Bacteroides thetaiotaomicron gpmA2 (2,3-bisphosphoglycerate-dependent phosphoglycerate mutase 2)

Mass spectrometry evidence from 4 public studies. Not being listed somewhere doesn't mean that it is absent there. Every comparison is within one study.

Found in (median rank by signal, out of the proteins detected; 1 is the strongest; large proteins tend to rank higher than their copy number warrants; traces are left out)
- cultured cells (Bacteroides thetaiotaomicron with Agathobacter rectalis): #120 of 2000 (1 study)
- cultured cells: #210 of 1900 (4 studies, 41 to 390)

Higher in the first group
- Bacteroides thetaiotaomicron VPI-5482 cultures in minimal medium | egg-white protein vs yeast protein as sole carbon source | 1.9× (n=4)
- Bacteroides thetaiotaomicron grown anaerobically in mGAM medium | co-culture with Agathobacter rectalis vs mono-culture | 1.5× (n=4)
- whole cells of Bacteroides thetaiotaomicron VPI-5482 | BT1221 (G6PDH) deletion vs wild type | 5.9× (n=6)
- whole cells of Bacteroides thetaiotaomicron VPI-5482 | rokA (glucokinase) deletion vs wild type | 4.6× (n=5)
- whole cells of Bacteroides thetaiotaomicron VPI-5482 | rokA deletion in ppGpp0 background vs ppGpp0 alone | 2× (n=6)

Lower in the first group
- whole cells of Bacteroides thetaiotaomicron VPI-5482 | ppGpp0 in rokA deletion vs rokA deletion alone | 2.1× (n=5)